Saccharomyces cerevisiae TRM1 (tRNA (guanine(26)-N(2))-dimethyltransferase, mitochondrial)

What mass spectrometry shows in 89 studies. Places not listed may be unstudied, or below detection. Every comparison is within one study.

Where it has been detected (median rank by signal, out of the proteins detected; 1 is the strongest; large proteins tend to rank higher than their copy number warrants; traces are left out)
- cultured cells; #830 of 3200 (76 studies, middle half 720 to 1200)
- colonies; #1700 of 2500 (1 study)

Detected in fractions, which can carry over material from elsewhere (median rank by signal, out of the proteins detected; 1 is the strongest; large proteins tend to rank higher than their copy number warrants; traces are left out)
- cultured cells, ER membranes, Rtn1 immunoisolation; #87 of 1600 (1 study)
- cultured cells, 24,000 g pellet; #220 of 3400 (1 study)
- cultured cells, carbonate-washed membranes; #240 of 2900 (1 study)
- cultured cells, 12,000 g pellet; #270 of 3600 (1 study)
- cultured cells, ribosomes; #210 of 1900 (1 study)
- cultured cells, crude membranes; #360 of 3500 (1 study)
- cultured cells, 78,000 g pellet; #470 of 2800 (1 study)
- cultured cells, 6,000 g pellet; #600 of 4000 (1 study)
- cultured cells, vacuoles; #510 of 2100 (1 study)
- cultured cells, insoluble fraction; #670 of 3000 (2 studies, 640 to 710)
- cultured cells, 1,000 g pellet; #840 of 3900 (1 study)
- cultured cells, vacuolar membrane; #730 of 2600 (1 study)
- cultured cells, mitochondria; #910 of 4100 (1 study)
- cultured cells, 3,000 g pellet; #920 of 3900 (1 study)
- cultured cells, nucleus; #880 of 3400 (2 studies, 840 to 930)
- cultured cells, chromatin; #1000 of 4300 (2 studies, 950 to 1100)
- cultured cells, soluble fraction; #800 of 2700 (1 study)

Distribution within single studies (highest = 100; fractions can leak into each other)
- fractions of cultured cells: ER membranes, Rtn1 immunoisolation 100, carbonate-washed membranes 23, crude membranes 17, whole 16
- fractions of cultured cells: 24,000 g pellet 100, 12,000 g pellet 82, 6,000 g pellet 47, 78,000 g pellet 32, down to cytosol 15

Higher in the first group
- 2 h recovery vs YPE growth, wild type, in Saccharomyces cerevisiae cells: 2x (n=3)
- atg13 deletion vs wild type, both under nitrogen starvation, in Saccharomyces cerevisiae W303-derived yeast cells: 1.8x (n=3)
- atg13 pho81 double deletion vs wild type, both under nitrogen starvation, in Saccharomyces cerevisiae W303-derived yeast cells: 1.7x (n=3)

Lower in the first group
- tunicamycin (4 h) vs untreated, in wild-type Saccharomyces cerevisiae cells grown in SCD medium: 2.1x (n=4)
- tunicamycin (4 h) vs untreated, in rpn4 deletion cells, in wild-type Saccharomyces cerevisiae cells grown in SCD medium: 1.6x (n=4)
- 42 °C for 30 min then recovery at 25 °C vs 25 °C, in soluble fraction of Saccharomyces cerevisiae cultures: 2.6x (n=3)
- 37 °C for 60 min vs 25 °C, wild type, in Saccharomyces cerevisiae cells: 1.5x (n=3)
- 37 °C for 60 min vs 25 °C, Hsf1-depleted Msn2/4-deleted cells, in Saccharomyces cerevisiae cells: 1.6x (n=3)
- 2 ug/ml tunicamycin (3 h) vs untreated, in whole-cell homogenate of Saccharomyces cerevisiae (strain SSY122) cells grown in SCD medium: 1.6x (n=3)
- ethanol vs glucose as carbon source, wild type, in Saccharomyces cerevisiae cells: 1.7x (n=4)
- Sam37 S194E,S199E,T201E phosphomimetic mutant vs wild type, both at 37 °C, in mitochondria isolated from Saccharomyces cerevisiae YPH499 cells: 1.7x (n=4)

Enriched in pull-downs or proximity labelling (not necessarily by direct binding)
- Nhp2-myc pull-down vs control pull-down, in anti-myc immunoprecipitates from Saccharomyces cerevisiae cells: quantified only in Nhp2-myc IP (n=3)
- Myc-tagged wild-type Stm1 pull-down vs control pull-down, in anti-Myc pull-downs from Saccharomyces cerevisiae cells: 32x (n=3)
- Myc-tagged N-terminal deletion Stm1 pull-down vs control pull-down, in anti-Myc pull-downs from Saccharomyces cerevisiae cells: 36x (n=3)
- Stm1 pull-down vs GFP control pull-down, in anti-c-Myc pull-downs from Saccharomyces cerevisiae cells treated with cycloheximide: 5.1x (n=3)
- Stm1 deltaIDR pull-down vs GFP control pull-down, in anti-c-Myc pull-downs from Saccharomyces cerevisiae cells treated with cycloheximide: 2.4x (n=3)
- Phb2-FLAG pull-down vs untagged wild-type control, LDS elution, in anti-FLAG pull-downs from lysed mitochondria of Saccharomyces cerevisiae: 5.3x (n=3)